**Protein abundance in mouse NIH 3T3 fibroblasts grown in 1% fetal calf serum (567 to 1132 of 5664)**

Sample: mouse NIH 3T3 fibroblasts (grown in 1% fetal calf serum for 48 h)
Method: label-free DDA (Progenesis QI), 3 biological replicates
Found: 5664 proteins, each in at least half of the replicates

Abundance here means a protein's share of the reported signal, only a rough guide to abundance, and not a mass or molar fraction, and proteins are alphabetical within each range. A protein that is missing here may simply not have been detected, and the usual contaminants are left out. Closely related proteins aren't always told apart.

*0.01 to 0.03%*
gene	description
Aacs	Acetoacetyl-CoA synthetase
Acaa2	3-ketoacyl-CoA thiolase, mitochondrial
Acad9	Complex I assembly factor ACAD9, mitochondrial
Acap2	Arf-GAP with coiled-coil, ANK repeat and PH domain-containing protein 2
Actn2	Alpha-actinin-2
Actn3	Alpha-actinin-3
Afdn	Afadin
Ahcy	Adenosylhomocysteinase
Aifm1	Apoptosis-inducing factor 1, mitochondrial
Ak2	Adenylate kinase 2, mitochondrial
Aktip	AKT-interacting protein
Aldh1l2	Mitochondrial 10-formyltetrahydrofolate dehydrogenase
Aldh2	Aldehyde dehydrogenase, mitochondrial
Ankrd17	Ankyrin repeat domain-containing protein 17
Anp32a	Acidic leucine-rich nuclear phosphoprotein 32 family member A
Anp32b	Acidic leucine-rich nuclear phosphoprotein 32 family member B
Anxa3	Annexin A3
Anxa4	Annexin A4
Anxa6	Annexin A6
Ap3d1	AP-3 complex subunit delta-1
Arcn1	Coatomer subunit delta
Asph	Aspartyl/asparaginyl beta-hydroxylase
Atox1	Copper transport protein ATOX1
Atp1a1	Sodium/potassium-transporting ATPase subunit alpha-1
Atp2a2	Sarcoplasmic/endoplasmic reticulum calcium ATPase 2
Atp5pf	ATP synthase peripheral stalk subunit F6, mitochondrial
Atp5po	ATP synthase peripheral stalk subunit OSCP, mitochondrial
Atp6v1b2	V-type proton ATPase subunit B, brain isoform
Bag6	Large proline-rich protein BAG6
Bcap31	B-cell receptor-associated protein 31
Becn1	Beclin-1
Birc6	Dual E2 ubiquitin-conjugating enzyme/E3 ubiquitin-protein ligase BIRC6
Bsg	Basigin
Btf3l4	Transcription factor BTF3 homolog 4
Bud13	BUD13 homolog
Camk2d	Calcium/calmodulin-dependent protein kinase type II subunit delta
Capzb	F-actin-capping protein subunit beta
Cars1	Cysteine--tRNA ligase, cytoplasmic
Cbx3	Chromobox protein homolog 3
Ccdc187	Coiled-coil domain-containing protein 187
Ccdc50	Coiled-coil domain-containing protein 50
Cct6b	T-complex protein 1 subunit zeta-2
Cdc37	Hsp90 co-chaperone Cdc37
Cdc5l	Cell division cycle 5-like protein
Cdkn2aip	CDKN2A-interacting protein
Celsr1	Cadherin EGF LAG seven-pass G-type receptor 1
Cep131	Centrosomal protein of 131 kDa
Cers2	Ceramide synthase 2
Chchd2	Coiled-coil-helix-coiled-coil-helix domain-containing protein 2
Chchd3	MICOS complex subunit Mic19
Chtop	Chromatin target of PRMT1 protein
Cit	Citron Rho-interacting kinase
Clic4	Chloride intracellular channel protein 4
Clint1	Clathrin interactor 1
Clip2	CAP-Gly domain-containing linker protein 2
Clta	Clathrin light chain A
Cntrl	Centriolin
Col6a1	Collagen alpha-1(VI) chain
Col6a2	Collagen alpha-2(VI) chain
Copa	Coatomer subunit alpha
Copb1	Coatomer subunit beta
Copg1	Coatomer subunit gamma-1
Cops7b	COP9 signalosome complex subunit 7b
Coro1b	Coronin-1B
Coro1c	Coronin-1C
Cox4i1	Cytochrome c oxidase subunit 4 isoform 1, mitochondrial
Cox5a	Cytochrome c oxidase subunit 5A, mitochondrial
Cox5b	Cytochrome c oxidase subunit 5B, mitochondrial
Cox6b1	Cytochrome c oxidase subunit 6B1
Crmp1	Dihydropyrimidinase-related protein 1
Cspg4	Chondroitin sulfate proteoglycan 4
Ctnna1	Catenin alpha-1
Ctnnd1	Catenin delta-1
Ctps1	CTP synthase 1
Cux1	Homeobox protein cut-like 1
Cyb5a	Cytochrome b5
Cyp51a1	Lanosterol 14-alpha demethylase
Dap	Death-associated protein 1
Dclk1	Serine/threonine-protein kinase DCLK1
Ddb1	DNA damage-binding protein 1
Ddx1	ATP-dependent RNA helicase DDX1
Ddx6	Probable ATP-dependent RNA helicase DDX6
Dek	Protein DEK
Dhx15	ATP-dependent RNA helicase DHX15
Dkc1	H/ACA ribonucleoprotein complex subunit DKC1
Dlat	Dihydrolipoyllysine-residue acetyltransferase component of pyruvate dehydrogenase complex, mitochondrial
Dld	Dihydrolipoyl dehydrogenase, mitochondrial
Dnah5	Dynein axonemal heavy chain 5
Dnaja1	DnaJ homolog subfamily A member 1
Dnajc8	DnaJ homolog subfamily C member 8
Dnmt1	DNA (cytosine-5)-methyltransferase 1
Dock7	Dedicator of cytokinesis protein 7
Dstn	Destrin
Edc4	Enhancer of mRNA-decapping protein 4
Efl1	Elongation factor-like GTPase 1
Ehd2	EH domain-containing protein 2
Eif2s1	Eukaryotic translation initiation factor 2 subunit 1
Eif2s3y	Eukaryotic translation initiation factor 2 subunit 3, Y-linked
Eif3b	Eukaryotic translation initiation factor 3 subunit B
Eif4g2	Eukaryotic translation initiation factor 4 gamma 2
Eif5	Eukaryotic translation initiation factor 5
Eif5b	Eukaryotic translation initiation factor 5B
Elavl1	ELAV-like protein 1
Elob	Elongin-B
Emd	Emerin
Eps15	Epidermal growth factor receptor substrate 15
Eps8	Epidermal growth factor receptor kinase substrate 8
Ergic1	Endoplasmic reticulum-Golgi intermediate compartment protein 1
Erh	Enhancer of rudimentary homolog
Etfa	Electron transfer flavoprotein subunit alpha, mitochondrial
FAM120A	Constitutive coactivator of PPAR-gamma-like protein 1
Fbll1	RNA 2'-O-methyltransferase FBLL1
Fh	Fumarate hydratase, mitochondrial
Fhad1	Forkhead-associated domain-containing protein 1
Fhl3	Four and a half LIM domains protein 3
Focad	Focadhesin
Fscn1	Fascin
Fxr1	RNA-binding protein FXR1
Gart	Trifunctional purine biosynthetic protein adenosine-3
Gas1	Growth arrest-specific protein 1
Gatad2b	Transcriptional repressor p66-beta
Glod4	Glyoxalase domain-containing protein 4
Gls	Glutaminase kidney isoform, mitochondrial
Gmps	GMP synthase [glutamine-hydrolyzing]
Gphn	Gephyrin
Gtpbp4	GTP-binding protein 4
Hadha	Trifunctional enzyme subunit alpha, mitochondrial
Hcfc1	Host cell factor 1
Hdgfl2	Hepatoma-derived growth factor-related protein 2
Hmgn1	Non-histone chromosomal protein HMG-14
Hmmr	Hyaluronan mediated motility receptor
Hnrnpa0	Heterogeneous nuclear ribonucleoprotein A0
Hnrnpdl	Heterogeneous nuclear ribonucleoprotein D-like
Hnrnpul1	Heterogeneous nuclear ribonucleoprotein U-like protein 1
Hp1bp3	Heterochromatin protein 1-binding protein 3
Hsdl2	Hydroxysteroid dehydrogenase-like protein 2
Huwe1	E3 ubiquitin-protein ligase HUWE1
Idh1	Isocitrate dehydrogenase [NADP] cytoplasmic
Ifitm3	Interferon-induced transmembrane protein 3
Igf2bp2	Insulin-like growth factor 2 mRNA-binding protein 2
Ik	Protein Red
Impact	Protein IMPACT
Impdh2	Inosine-5'-monophosphate dehydrogenase 2
Inppl1	Phosphatidylinositol 3,4,5-trisphosphate 5-phosphatase 2
Ipo5	Importin-5
Itgb1	Integrin beta-1
Kars1	Lysine--tRNA ligase
Kif14	Kinesin-like protein KIF14
Kif5b	Kinesin-1 heavy chain
Kpna2	Importin subunit alpha-1
Kras	GTPase KRas
Ksr2	Kinase suppressor of Ras 2
Ktn1	Kinectin
Lap3	Cytosol aminopeptidase
Larp1	La-related protein 1
Ldhc	L-lactate dehydrogenase C chain
Lgalsl	Galectin-related protein
Lig1	DNA ligase 1
Lonp1	Lon protease homolog, mitochondrial
Lox	Protein-lysine 6-oxidase
Lrrc8c	Volume-regulated anion channel subunit LRRC8C
Lrrfip1	Leucine-rich repeat flightless-interacting protein 1
Lta4h	Leukotriene A-4 hydrolase
Luc7l2	Putative RNA-binding protein Luc7-like 2
Mak16	Protein MAK16 homolog
Man1a2	Mannosyl-oligosaccharide 1,2-alpha-mannosidase IB
Map1a	Microtubule-associated protein 1A
Map2k7	Dual specificity mitogen-activated protein kinase kinase 7
Mapre1	Microtubule-associated protein RP/EB family member 1
Mars1	Methionine--tRNA ligase, cytoplasmic
Mat2a	S-adenosylmethionine synthase isoform type-2
Mcm2	DNA replication licensing factor MCM2
Mcm3	DNA replication licensing factor MCM3
Mcm4	DNA replication licensing factor MCM4
Mfap1a	Microfibrillar-associated protein 1A
Mta2	Metastasis-associated protein MTA2
Mvp	Major vault protein
Myl6b	Myosin light chain 6B
Myo1c	Unconventional myosin-Ic
Nap1l4	Nucleosome assembly protein 1-like 4
Nbea	Neurobeachin
Ncam1	Neural cell adhesion molecule 1
Nek1	Serine/threonine-protein kinase Nek1
Nol7	U3 small nucleolar RNA-associated protein NOL7
Nolc1	Nucleolar and coiled-body phosphoprotein 1
Nop58	Nucleolar protein 58
Npc2	NPC intracellular cholesterol transporter 2
Npepps	Puromycin-sensitive aminopeptidase
Nrdc	Nardilysin
Nsun2	RNA cytosine C(5)-methyltransferase NSUN2
Nudc	Nuclear migration protein nudC
Oat	Ornithine aminotransferase, mitochondrial
Osbpl1a	Oxysterol-binding protein-related protein 1
Paics	Bifunctional phosphoribosylaminoimidazole carboxylase/phosphoribosylaminoimidazole succinocarboxamide synthetase
Pak1	Serine/threonine-protein kinase PAK 1
Palld	Palladin
Papss1	Bifunctional 3'-phosphoadenosine 5'-phosphosulfate synthase 1
Pawr	PRKC apoptosis WT1 regulator protein
Pcbp4	Poly(rC)-binding protein 4
Pck2	Phosphoenolpyruvate carboxykinase [GTP], mitochondrial
Pcna	Proliferating cell nuclear antigen
Pdap1	28 kDa heat- and acid-stable phosphoprotein
Pde4dip	Myomegalin
Pdhb	Pyruvate dehydrogenase E1 component subunit beta, mitochondrial
Pfdn2	Prefoldin subunit 2
Pgls	6-phosphogluconolactonase
Pgrmc1	Membrane-associated progesterone receptor component 1
Phb1	Prohibitin 1
Pitrm1	Presequence protease, mitochondrial
Pkp4	Plakophilin-4
Plod3	Multifunctional procollagen lysine hydroxylase and glycosyltransferase LH3
Pls3	Plastin-3
Polr2a	DNA-directed RNA polymerase II subunit RPB1
Pom121	Nuclear envelope pore membrane protein POM 121
Ppa1	Inorganic pyrophosphatase
Ppid	Peptidyl-prolyl cis-trans isomerase D
Ppm1g	Protein phosphatase 1G
Ppp1r18	Phostensin
Prdx2	Peroxiredoxin-2
Prdx6	Peroxiredoxin-6
Prpf40a	Pre-mRNA-processing factor 40 homolog A
Prpf8	Pre-mRNA-processing-splicing factor 8
Psap	Prosaposin
Psma5	Proteasome subunit alpha type-5
Psmc3	26S proteasome regulatory subunit 6A
Psmc4	26S proteasome regulatory subunit 6B
Psmc5	26S proteasome regulatory subunit 8
Psmd3	26S proteasome non-ATPase regulatory subunit 3
Ptges3	Prostaglandin E synthase 3
Ptma	Prothymosin alpha
Pygb	Glycogen phosphorylase, brain form
Rab7a	Ras-related protein Rab-7a
Rac1	Ras-related C3 botulinum toxin substrate 1
Rack1	Small ribosomal subunit protein RACK1
Rad23a	UV excision repair protein RAD23 homolog A
Rad50	DNA repair protein RAD50
Ranbp2	E3 SUMO-protein ligase RanBP2
Ranbp3	Ran-binding protein 3
Rbck1	RanBP-type and C3HC4-type zinc finger-containing protein 1
Reps1	RalBP1-associated Eps domain-containing protein 1
Rfc1	Replication factor C subunit 1
Rpl38	Large ribosomal subunit protein eL38
Rpl9	Large ribosomal subunit protein uL6
Rplp1	Large ribosomal subunit protein P1
Rps12	Small ribosomal subunit protein eS12
Rps15a	Small ribosomal subunit protein uS8
Rps24	Small ribosomal subunit protein eS24
Rps29	Small ribosomal subunit protein uS14
Ryr3	Ryanodine receptor 3
S100a10	Protein S100-A10
Safb2	Scaffold attachment factor B2
Sars1	Serine--tRNA ligase, cytoplasmic
Scp2	Sterol carrier protein 2
Sdha	Succinate dehydrogenase [ubiquinone] flavoprotein subunit, mitochondrial
Sec61b	Protein transport protein Sec61 subunit beta
Septin2	Septin-2
Sf3b3	Splicing factor 3B subunit 3
Sh3kbp1	SH3 domain-containing kinase-binding protein 1
Shmt1	Serine hydroxymethyltransferase, cytosolic
Sltm	SAFB-like transcription modulator
Smc2	Structural maintenance of chromosomes protein 2
Smc3	Structural maintenance of chromosomes protein 3
Smg1	Serine/threonine-protein kinase SMG1
Smndc1	Survival of motor neuron-related-splicing factor 30
Smtn	Smoothelin
Snrnp200	U5 small nuclear ribonucleoprotein 200 kDa helicase
Snrpa	U1 small nuclear ribonucleoprotein A
Snu13	NHP2-like protein 1
Snw1	SNW domain-containing protein 1
Snx3	Sorting nexin-3
Srsf5	Serine/arginine-rich splicing factor 5
Srsf6	Serine/arginine-rich splicing factor 6
Srsf7	Serine/arginine-rich splicing factor 7
Ssb	Lupus La protein homolog
Ssbp1	Single-stranded DNA-binding protein, mitochondrial
Stat6	Signal transducer and transcription activator 6
Strap	Serine-threonine kinase receptor-associated protein
Sumo2	Small ubiquitin-related modifier 2
Sun2	SUN domain-containing protein 2
Supt16h	FACT complex subunit SPT16
Syne2	Nesprin-2
Tagln3	Transgelin-3
Taldo1	Transaldolase
Tars1	Threonine--tRNA ligase 1, cytoplasmic
Tcea2	Transcription elongation factor A protein 2
Tcerg1	Transcription elongation regulator 1
Tcof1	Treacle protein
Tex9	Testis-expressed protein 9
Tlk2	Serine/threonine-protein kinase tousled-like 2
Tln2	Talin-2
Top1	DNA topoisomerase 1
Tpp2	Tripeptidyl-peptidase 2
Tpt1	Translationally-controlled tumor protein
Tra2b	Transformer-2 protein homolog beta
Trip4	Activating signal cointegrator 1
U2af2	Splicing factor U2AF 65 kDa subunit
Uba2	SUMO-activating enzyme subunit 2
Ube2l3	Ubiquitin-conjugating enzyme E2 L3
Ube2m	NEDD8-conjugating enzyme Ubc12
Ube2n	Ubiquitin-conjugating enzyme E2 N
Ubqln1	Ubiquilin-1
Ubqln2	Ubiquilin-2
Ubtf	Nucleolar transcription factor 1
Ufm1	Ubiquitin-fold modifier 1
Ugdh	UDP-glucose 6-dehydrogenase
Unk	RING finger protein unkempt homolog
Uqcrc2	Cytochrome b-c1 complex subunit 2, mitochondrial
Uso1	General vesicular transport factor p115
Vapb	Vesicle-associated membrane protein-associated protein B
Vdac2	Non-selective voltage-gated ion channel VDAC2
Washc2	WASH complex subunit 2
Washc5	WASH complex subunit 5
Xrcc5	X-ray repair cross-complementing protein 5
Zc3hav1	Zinc finger CCCH-type antiviral protein 1

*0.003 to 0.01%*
symbol	protein name
A1bg	Alpha-1B-glycoprotein
Abca2	ATP-binding cassette sub-family A member 2
Abce1	ATP-binding cassette sub-family E member 1
Abcf1	ATP-binding cassette sub-family F member 1
Acaa1a	3-ketoacyl-CoA thiolase A, peroxisomal
Acaca	Acetyl-CoA carboxylase 1
Acadl	Long-chain specific acyl-CoA dehydrogenase, mitochondrial
Acot2	Acyl-coenzyme A thioesterase 2, mitochondrial
Adgrv1	Adhesion G-protein coupled receptor V1
Adss2	Adenylosuccinate synthetase isozyme 2
Afap1	Actin filament-associated protein 1
Afg2a	ATPase family gene 2 protein homolog A
Ahctf1	Protein ELYS
Ahcyl1	S-adenosylhomocysteine hydrolase-like protein 1
Akap13	A-kinase anchor protein 13
Akap8	A-kinase anchor protein 8
Akr1b1	Aldo-keto reductase family 1 member B1
Aldoc	Fructose-bisphosphate aldolase C
Amot	Angiomotin
Anapc7	Anaphase-promoting complex subunit 7
Antxr2	Anthrax toxin receptor 2
Arhgap22	Rho GTPase-activating protein 22
Arhgef2	Rho guanine nucleotide exchange factor 2
Arhgef6	Rho guanine nucleotide exchange factor 6
Arhgef7	Rho guanine nucleotide exchange factor 7
Arpc5	Actin-related protein 2/3 complex subunit 5
Atp2b1	Plasma membrane calcium-transporting ATPase 1
Atp5f1d	ATP synthase F(1) complex subunit delta, mitochondrial
Atp5if1	ATPase inhibitor, mitochondrial
Atrx	Transcriptional regulator ATRX
Atxn2	Ataxin-2
Bgn	Biglycan
Bin1	Myc box-dependent-interacting protein 1
Bop1	Ribosome biogenesis protein BOP1
Brd4	Bromodomain-containing protein 4
Cacybp	Calcyclin-binding protein
Capn2	Calpain-2 catalytic subunit
Casp8ap2	CASP8-associated protein 2
Cavin2	Caveolae-associated protein 2
Ccar1	Cell division cycle and apoptosis regulator protein 1
Cd44	CD44 antigen
Cdc42ep5	Cdc42 effector protein 5
Cdk1	Cyclin-dependent kinase 1
Cdk11b	Cyclin-dependent kinase 11B
Cep170	Centrosomal protein of 170 kDa
Chd6	Chromodomain-helicase-DNA-binding protein 6
Cmpk1	UMP-CMP kinase
Cmtr1	Cap-specific mRNA (nucleoside-2'-O-)-methyltransferase 1
Coa3	Cytochrome c oxidase assembly factor 3 homolog, mitochondrial
Col5a1	Collagen alpha-1(V) chain
Col5a2	Collagen alpha-2(V) chain
Colgalt1	Procollagen galactosyltransferase 1
Copg2	Coatomer subunit gamma-2
Crnkl1	Crooked neck-like protein 1
Cstf2	Cleavage stimulation factor subunit 2
Cstf2t	Cleavage stimulation factor subunit 2 tau variant
Cwc15	Spliceosome-associated protein CWC15 homolog
Cyb5b	Cytochrome b5 type B
Dbn1	Drebrin
Dbnl	Drebrin-like protein
Dctn1	Dynactin subunit 1
Ddx42	ATP-dependent RNA helicase DDX42
Diaph2	Protein diaphanous homolog 2
Dmap1	DNA methyltransferase 1-associated protein 1
Dnaja2	DnaJ homolog subfamily A member 2
Dnajb11	DnaJ homolog subfamily B member 11
Dnajc2	DnaJ homolog subfamily C member 2
Dnajc5	DnaJ homolog subfamily C member 5
Dnm1	Dynamin-1
Dnm2	Dynamin-2
Dnttip2	Deoxynucleotidyltransferase terminal-interacting protein 2
Drap1	Dr1-associated corepressor
Ebna1bp2	Probable rRNA-processing protein EBP2
Eci1	Enoyl-CoA delta isomerase 1, mitochondrial
Eif3i	Eukaryotic translation initiation factor 3 subunit I
Eif4e	Eukaryotic translation initiation factor 4E
Epn2	Epsin-2
Erc2	ERC protein 2
Esyt1	Extended synaptotagmin-1
Etfb	Electron transfer flavoprotein subunit beta
Fam98a	Protein FAM98A
Fam98b	Protein FAM98B
Farp1	FERM, ARHGEF and pleckstrin domain-containing protein 1
Fip1l1	Pre-mRNA 3'-end-processing factor FIP1
Fkbp10	Peptidyl-prolyl cis-trans isomerase FKBP10
Fkbp9	Peptidyl-prolyl cis-trans isomerase FKBP9
Fmn2	Formin-2
Fmr1	Fragile X messenger ribonucleoprotein 1
Frs2	Fibroblast growth factor receptor substrate 2
Ftsj3	pre-rRNA 2'-O-ribose RNA methyltransferase FTSJ3
G3bp2	Ras GTPase-activating protein-binding protein 2
G6pdx	Glucose-6-phosphate 1-dehydrogenase X
Gclc	Glutamate--cysteine ligase catalytic subunit
Gcn1	Stalled ribosome sensor GCN1
Gdi1	Rab GDP dissociation inhibitor alpha
Gigyf2	GRB10-interacting GYF protein 2
Gli3	Transcriptional activator GLI3
Glo1	Lactoylglutathione lyase
Gnb1	Guanine nucleotide-binding protein G(I)/G(S)/G(T) subunit beta-1
Gnb2	Guanine nucleotide-binding protein G(I)/G(S)/G(T) subunit beta-2
Gnl3	Guanine nucleotide-binding protein-like 3
Golga4	Golgin subfamily A member 4
Got1	Aspartate aminotransferase, cytoplasmic
Grn	Progranulin
Grpel1	GrpE protein homolog 1, mitochondrial
Gspt1	Eukaryotic peptide chain release factor GTP-binding subunit ERF3A
H2-D1	H-2 class I histocompatibility antigen, D-B alpha chain
Hadhb	Trifunctional enzyme subunit beta, mitochondrial
Hars1	Histidine--tRNA ligase, cytoplasmic
Hars2	Histidine--tRNA ligase, mitochondrial
Hdac2	Histone deacetylase 2
Hdac7	Histone deacetylase 7
Hdgfl3	Hepatoma-derived growth factor-related protein 3
Hectd1	E3 ubiquitin-protein ligase HECTD1
Igf2bp1	Insulin-like growth factor 2 mRNA-binding protein 1
Inf2	Inverted formin-2
Inpp5f	Phosphatidylinositide phosphatase SAC2
Invs	Inversin
Itga6	Integrin alpha-6
Itpr1	Inositol 1,4,5-trisphosphate-gated calcium channel ITPR1
Kifap3	Kinesin-associated protein 3
Kmt2a	Histone-lysine N-methyltransferase 2A
Lancl2	LanC-like protein 2
Lbr	Delta(14)-sterol reductase LBR
Lman1	Protein ERGIC-53
Lrpap1	Alpha-2-macroglobulin receptor-associated protein
Lss	Lanosterol synthase
Macroh2a1	Core histone macro-H2A.1
Man2a1	Alpha-mannosidase 2
Manf	Mesencephalic astrocyte-derived neurotrophic factor
Map1s	Microtubule-associated protein 1S
Map2k2	Dual specificity mitogen-activated protein kinase kinase 2
Map6	Microtubule-associated protein 6
Marcksl1	MARCKS-related protein
Maz	Myc-associated zinc finger protein
Mbnl1	Muscleblind-like protein 1
Mcm5	DNA replication licensing factor MCM5
Mcm6	DNA replication licensing factor MCM6
Mcm7	DNA replication licensing factor MCM7
Mdc1	Mediator of DNA damage checkpoint protein 1
Metap2	Methionine aminopeptidase 2
Mical2	[F-actin]-monooxygenase MICAL2
Mlkl	Mixed lineage kinase domain-like protein
Mrps6	Small ribosomal subunit protein bS6m
Mthfd2	Bifunctional methylenetetrahydrofolate dehydrogenase/cyclohydrolase, mitochondrial
Mycbp2	E3 ubiquitin-protein ligase MYCBP2
Myef2	Myelin expression factor 2
Nadk2	NAD kinase 2, mitochondrial
Nnt	NAD(P) transhydrogenase, mitochondrial
Npm3	Nucleoplasmin-3
Nr3c1	Glucocorticoid receptor
Nsdhl	Sterol-4-alpha-carboxylate 3-dehydrogenase, decarboxylating
Nsrp1	Nuclear speckle splicing regulatory protein 1
Ogdh	2-oxoglutarate dehydrogenase complex component E1
Pabpn1	Polyadenylate-binding protein 2
Pafah1b3	Platelet-activating factor acetylhydrolase IB subunit alpha1
Pak3	Serine/threonine-protein kinase PAK 3
Parp1	Poly [ADP-ribose] polymerase 1
Pcm1	Pericentriolar material 1 protein
Pcnp	PEST proteolytic signal-containing nuclear protein
Pcnt	Pericentrin
Pdhx	Pyruvate dehydrogenase protein X component, mitochondrial
Pdlim7	PDZ and LIM domain protein 7
Pgd	6-phosphogluconate dehydrogenase, decarboxylating
Pin1	Peptidyl-prolyl cis-trans isomerase NIMA-interacting 1
Pkd2	Polycystin-2
Plaa	Phospholipase A-2-activating protein
Plxna1	Plexin-A1
Plxna3	Plexin-A3
Pofut1	GDP-fucose protein O-fucosyltransferase 1
Poldip3	Polymerase delta-interacting protein 3
Polr2b	DNA-directed RNA polymerase II subunit RPB2
Prdx5	Peroxiredoxin-5, mitochondrial
Psma2	Proteasome subunit alpha type-2
Psma7	Proteasome subunit alpha type-7
Psmc6	26S proteasome regulatory subunit 10B
Psmd7	26S proteasome non-ATPase regulatory subunit 7
Ptgr1	Prostaglandin reductase 1
Puf60	Poly(U)-binding-splicing factor PUF60
Rab1a	Ras-related protein Rab-1A
Ralgapa2	Ral GTPase-activating protein subunit alpha-2
Rbm8a	RNA-binding protein 8A
Rbms2	RNA-binding motif, single-stranded-interacting protein 2
Rcc2	Protein RCC2
Rcl1	RNA 3'-terminal phosphate cyclase-like protein
Rcn1	Reticulocalbin-1
Rdh13	Retinol dehydrogenase 13
Rnf20	E3 ubiquitin-protein ligase BRE1A
Rnf213	E3 ubiquitin-protein ligase RNF213
Rnh1	Ribonuclease inhibitor
Rnps1	RNA-binding protein with serine-rich domain 1
Rpl30	Large ribosomal subunit protein eL30
Rpl37	Large ribosomal subunit protein eL37
Rpl39	Large ribosomal subunit protein eL39
Rps19bp1	Active regulator of SIRT1
Rptor	Regulatory-associated protein of mTOR
Ruvbl1	RuvB-like 1
Ruvbl2	RuvB-like 2
S100a11	Protein S100-A11
Sart1	U4/U6.U5 tri-snRNP-associated protein 1
Sec23a	Protein transport protein Sec23A
Septin8	Septin-8
Sf3a3	Splicing factor 3A subunit 3
Sfxn3	Sideroflexin-3
Sgpl1	Sphingosine-1-phosphate lyase 1
Sipa1l3	Signal-induced proliferation-associated 1-like protein 3
Smarca4	SWI/SNF-related matrix-associated actin-dependent regulator of chromatin subfamily A member 4
Smarca5	SWI/SNF-related matrix-associated actin-dependent regulator of chromatin subfamily A member 5
Snrpa1	U2 small nuclear ribonucleoprotein A'
Snrpb	Small nuclear ribonucleoprotein-associated protein B
Snrpc	U1 small nuclear ribonucleoprotein C
Snrpd3	Small nuclear ribonucleoprotein Sm D3
Snx9	Sorting nexin-9
Son	Protein SON
Srrm1	Serine/arginine repetitive matrix protein 1
Srrt	Serrate RNA effector molecule homolog
Srsf4	Serine/arginine-rich splicing factor 4
Suclg2	Succinate--CoA ligase [GDP-forming] subunit beta, mitochondrial
Sugt1	Protein SGT1 homolog
Supt5h	Transcription elongation factor SPT5
Tacc3	Transforming acidic coiled-coil-containing protein 3
Tbc1d10b	TBC1 domain family member 10B
Tbc1d2	TBC1 domain family member 2A
Thy1	Thy-1 membrane glycoprotein
Timm13	Mitochondrial import inner membrane translocase subunit Tim13
Tjp1	Tight junction protein 1
Top2a	DNA topoisomerase 2-alpha
Tp53bp1	TP53-binding protein 1
Tpbg	Trophoblast glycoprotein
Trim47	E3 ubiquitin-protein ligase TRIM47
Trip10	Cdc42-interacting protein 4
Ttc21b	Tetratricopeptide repeat protein 21B
Txndc12	Thioredoxin domain-containing protein 12
Txnl1	Thioredoxin-like protein 1
U2surp	U2 snRNP-associated SURP motif-containing protein
Uba1y	Ubiquitin-like modifier-activating enzyme 1 Y
Ube2v1	Ubiquitin-conjugating enzyme E2 variant 1
Ube2v2	Ubiquitin-conjugating enzyme E2 variant 2
Ubqln4	Ubiquilin-4
Ubxn1	UBX domain-containing protein 1
Upf1	Regulator of nonsense transcripts 1
Uqcrfs1	Cytochrome b-c1 complex subunit Rieske, mitochondrial
Usp14	Ubiquitin carboxyl-terminal hydrolase 14
Utp20	Small subunit processome component 20 homolog
Vasp	Vasodilator-stimulated phosphoprotein
Vps33b	Vacuolar protein sorting-associated protein 33B
Wars1	Tryptophan--tRNA ligase, cytoplasmic
Wasl	Actin nucleation-promoting factor WASL
Wbp11	WW domain-binding protein 11
Yap1	Transcriptional coactivator YAP1
Znf280c	Zinc finger protein 280C
Znf318	Zinc finger protein 318